# Alcohol dehydrogenase (H16_A3330) in Cupriavidus necator

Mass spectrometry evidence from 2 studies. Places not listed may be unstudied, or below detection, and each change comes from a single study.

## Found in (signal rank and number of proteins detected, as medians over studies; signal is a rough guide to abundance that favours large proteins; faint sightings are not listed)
  cultured cells | no. 240 of 3100 (2 studies, 190 to 280)

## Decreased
  Cupriavidus necator H16 cells from substrate-limited chemostats; dilution rate 0.25 per h vs 0.05 per h, both fructose-limited: 2.8× (n=4)
  Cupriavidus necator H16 cells from substrate-limited chemostats; dilution rate 0.25 per h vs 0.05 per h, both formate-limited: 2.1× (n=4)